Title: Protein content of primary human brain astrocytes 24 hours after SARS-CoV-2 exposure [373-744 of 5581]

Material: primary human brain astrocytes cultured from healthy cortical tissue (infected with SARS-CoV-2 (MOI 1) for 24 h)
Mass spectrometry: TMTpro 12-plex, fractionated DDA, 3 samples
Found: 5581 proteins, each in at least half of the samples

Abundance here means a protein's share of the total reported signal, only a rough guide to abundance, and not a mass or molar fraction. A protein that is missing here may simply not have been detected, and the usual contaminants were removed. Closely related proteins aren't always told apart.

HEXB [0.052%]
DDX5 [0.052%]
CORO1C [0.052%]
RPL35 [0.052%]
RPS16 [0.051%]
MDH1 [0.051%]
PRPF40A [0.051%]
SLC25A24 [0.051%]
ITGA2 [0.051%]
RPS18 [0.051%]
OPA1 [0.051%]
SOD1 [0.051%]
DLST [0.05%]
ECH1 [0.05%]
RPS8 [0.05%]
PXDN [0.05%]
AK2 [0.05%]
SUCLG2 [0.05%]
ALDH7A1 [0.05%]
RPL23 [0.05%]
PRMT1 [0.05%]
LAMP1 [0.049%]
EEF1D [0.049%]
EFTUD2 [0.049%]
UCHL1 [0.049%]
LGALS3 [0.049%]
ATL3 [0.049%]
PRDX2 [0.049%]
PSMC6 [0.049%]
ATP5IF1 [0.049%]
SAMHD1 [0.049%]
ERAP1 [0.049%]
MMP14 [0.049%]
LAP3 [0.049%]
EIF2S1 [0.049%]
MACROH2A1 [0.049%]
ANPEP [0.049%]
HSPA1B [0.049%]
TFRC [0.048%]
P3H1 [0.048%]
FBN1 [0.048%]
ADH5 [0.048%]
CNP [0.048%]
ASAH1 [0.048%]
PDCD6IP [0.048%]
SEPTIN7 [0.048%]
MTDH [0.048%]
PLBD2 [0.048%]
PSME2 [0.048%]
PSMA1 [0.048%]
ITGB3 [0.047%]
DPYSL2 [0.047%]
DHX15 [0.047%]
KIF5B [0.047%]
ITGA11 [0.047%]
RPL17 [0.047%]
RPL11 [0.047%]
ALCAM [0.047%]
RPS10 [0.047%]
RPN2 [0.047%]
KARS1 [0.047%]
COPB2 [0.047%]
IDH3A [0.046%]
PLCB3 [0.046%]
RPL13A [0.046%]
H2AC6 [0.046%]
CALM3 [0.046%]
AFG3L2 [0.046%]
RPS15A [0.046%]
AP2A1 [0.046%]
LOXL2 [0.046%]
GSTP1 [0.046%]
PSMC4 [0.046%]
MACROH2A2 [0.046%]
PGD [0.046%]
SRRT [0.045%]
ERO1A [0.045%]
GPD2 [0.045%]
ARPC2 [0.045%]
PSMD3 [0.045%]
RPL10 [0.045%]
CTNNB1 [0.045%]
ICAM1 [0.045%]
CLIC1 [0.044%]
PTBP1 [0.044%]
IGF2BP3 [0.044%]
ALDH2 [0.044%]
CKAP5 [0.044%]
CAPZB [0.044%]
CD59 [0.044%]
FAM3C [0.044%]
ACTA2 [0.044%]
CDC42 [0.044%]
ERGIC1 [0.044%]
PSMA3 [0.044%]
HP1BP3 [0.044%]
ST13 [0.044%]
RARS1 [0.044%]
RANBP2 [0.043%]
DDX46 [0.043%]
SET [0.043%]
AP2M1 [0.043%]
DNAJA1 [0.043%]
ATP1B1 [0.043%]
LGALS3BP [0.043%]
RPL35A [0.043%]
EIF2S3 [0.043%]
EIF3C [0.043%]
NOP56 [0.043%]
OGDH [0.043%]
COTL1 [0.042%]
OCIAD2 [0.042%]
ACSL4 [0.042%]
GBA1 [0.042%]
TMX3 [0.042%]
GARS1 [0.042%]
RPS12 [0.042%]
SEC31A [0.042%]
STT3B [0.042%]
MTHFD1 [0.042%]
PLXNB2 [0.042%]
NUP93 [0.042%]
EIF4G2 [0.041%]
HADH [0.041%]
ZMPSTE24 [0.041%]
FHL2 [0.041%]
RO60 [0.041%]
COPG1 [0.041%]
UQCRB [0.041%]
B2M [0.041%]
DECR1 [0.041%]
AGRN [0.04%]
UTRN [0.04%]
NCAM1 [0.04%]
TMED2 [0.04%]
CPD [0.04%]
PEBP1 [0.04%]
ATP1B3 [0.04%]
AP2B1 [0.04%]
IFI16 [0.04%]
DDX17 [0.04%]
EIF4A1 [0.04%]
ACSL3 [0.04%]
ACTR3 [0.04%]
DNAJA2 [0.04%]
LUZP1 [0.04%]
DKC1 [0.04%]
DST [0.04%]
BZW1 [0.04%]
ETFA [0.039%]
APEX1 [0.039%]
TFAM [0.039%]
PPA1 [0.039%]
TXNRD1 [0.039%]
PDLIM1 [0.039%]
UQCRC1 [0.039%]
KRT18 [0.039%]
RPS23 [0.039%]
PRPF6 [0.039%]
PLIN3 [0.039%]
HUWE1 [0.039%]
DARS1 [0.039%]
PTK7 [0.039%]
TRAP1 [0.039%]
COL6A2 [0.039%]
COPB1 [0.038%]
PSMA7 [0.038%]
CSDE1 [0.038%]
UGP2 [0.038%]
RPS24 [0.038%]
NIBAN2 [0.038%]
PRDX5 [0.038%]
CBX3 [0.038%]
HNRNPF [0.038%]
PFKP [0.038%]
SUCLG1 [0.038%]
TOP2B [0.038%]
SUCLA2 [0.038%]
ACIN1 [0.038%]
STRAP [0.038%]
KHDRBS1 [0.038%]
RPL34 [0.037%]
TPT1 [0.037%]
NPEPPS [0.037%]
ERLIN2 [0.037%]
PCYOX1 [0.037%]
ELAVL1 [0.037%]
PLD3 [0.037%]
RPL22 [0.037%]
ABCC1 [0.037%]
PNPT1 [0.037%]
DCTN1 [0.037%]
IARS1 [0.037%]
SSR4 [0.037%]
STOML2 [0.037%]
STT3A [0.037%]
PCNA [0.037%]
MAT2A [0.037%]
NSF [0.036%]
EPHA2 [0.036%]
COL12A1 [0.036%]
CKB [0.036%]
PSMC5 [0.036%]
CAT [0.036%]
PNN [0.036%]
RAN [0.036%]
RPL18 [0.036%]
NOLC1 [0.036%]
FUCA1 [0.036%]
RTCB [0.036%]
EDIL3 [0.036%]
VAPB [0.036%]
SRSF7 [0.036%]
POR [0.036%]
RCN2 [0.036%]
FERMT2 [0.036%]
CTSA [0.035%]
SEPTIN2 [0.035%]
EMC1 [0.035%]
MAN2B1 [0.035%]
PGRMC2 [0.035%]
QARS1 [0.035%]
DCTN2 [0.035%]
AARS1 [0.035%]
VCAM1 [0.035%]
PSMC1 [0.035%]
DLAT [0.035%]
ACTR2 [0.035%]
MYBBP1A [0.035%]
COMT [0.035%]
PLOD3 [0.035%]
RPL32 [0.035%]
SYNE2 [0.035%]
FUS [0.035%]
RPS14 [0.035%]
TAF15 [0.035%]
SRPRA [0.035%]
TIMM44 [0.035%]
CSRP2 [0.035%]
SRP14 [0.034%]
HTRA1 [0.034%]
FBL [0.034%]
GCN1 [0.034%]
LARS1 [0.034%]
PALM2AKAP2 [0.034%]
ITGB5 [0.034%]
MARCKS [0.034%]
TECR [0.034%]
PSMB7 [0.034%]
UPF1 [0.034%]
RPSA [0.034%]
SUPT16H [0.034%]
IVD [0.034%]
PBXIP1 [0.033%]
PSMA6 [0.033%]
HDGFL2 [0.033%]
PDIA5 [0.033%]
CD151 [0.033%]
SNRPA [0.033%]
RPLP0 [0.033%]
VARS1 [0.033%]
EIF3B [0.033%]
PRPF19 [0.033%]
GAA [0.033%]
ALYREF [0.033%]
PICALM [0.033%]
ACOT9 [0.033%]
YARS1 [0.033%]
CDC37 [0.033%]
RPL27 [0.033%]
HNRNPA0 [0.033%]
SLC25A4 [0.033%]
API5 [0.032%]
RFTN1 [0.032%]
RUVBL2 [0.032%]
RAB1A [0.032%]
PSIP1 [0.032%]
EIF4B [0.032%]
GDI2 [0.032%]
DLG1 [0.032%]
ARHGDIA [0.032%]
PSMD6 [0.032%]
GSTO1 [0.032%]
H3-7 [0.032%]
USO1 [0.032%]
ATP5PB [0.032%]
OXCT1 [0.032%]
RBM25 [0.032%]
NDUFA4 [0.032%]
TMOD3 [0.032%]
FNDC3B [0.032%]
NPC2 [0.031%]
MLEC [0.031%]
RALY [0.031%]
ARL6IP5 [0.031%]
GPI [0.031%]
RPL18A [0.031%]
PDLIM5 [0.031%]
RDX [0.031%]
CCAR2 [0.031%]
NDUFA7 [0.031%]
RPL14 [0.031%]
SRRM2 [0.031%]
TCERG1 [0.031%]
SART1 [0.031%]
RCN3 [0.031%]
SNU13 [0.031%]
GLB1 [0.031%]
CRTAP [0.031%]
SLC16A3 [0.031%]
COX5A [0.031%]
RPL24 [0.031%]
RAD23B [0.031%]
VAT1 [0.03%]
YWHAQ [0.03%]
RHOA [0.03%]
GATD3B [0.03%]
HNRNPH3 [0.03%]
AHCY [0.03%]
PSMD13 [0.03%]
PDHB [0.03%]
THBS1 [0.03%]
CCDC47 [0.03%]
ARPC5 [0.03%]
HSD17B12 [0.03%]
SMC1A [0.03%]
FLOT2 [0.03%]
NUP98 [0.03%]
RPL27A [0.03%]
AIMP1 [0.03%]
EIF4A3 [0.029%]
CPNE3 [0.029%]
ILK [0.029%]
PAICS [0.029%]
SPCS2 [0.029%]
IPO5 [0.029%]
RBM14 [0.029%]
SAFB [0.029%]
PSMA4 [0.029%]
CDH2 [0.029%]
STMN1 [0.029%]
TARS1 [0.029%]
NME1 [0.029%]
EIF5B [0.029%]
RAD50 [0.029%]
PTPN1 [0.029%]
ME2 [0.029%]
PPIF [0.029%]
RAB10 [0.029%]
SLC25A13 [0.029%]
WARS1 [0.029%]
ELOB [0.029%]
EPB41L2 [0.029%]
DNAJC3 [0.029%]
DDX21 [0.029%]
PSMC2 [0.029%]
GSTK1 [0.029%]
PYCR1 [0.029%]
PRCP [0.029%]
DSTN [0.029%]
RPL29 [0.029%]
TP53BP1 [0.029%]
GGH [0.029%]
HMOX2 [0.029%]
EEA1 [0.029%]
CLIC4 [0.028%]
PTGFRN [0.028%]
NASP [0.028%]
PSMD12 [0.028%]
SGPL1 [0.028%]
SEC22B [0.028%]
U2AF2 [0.028%]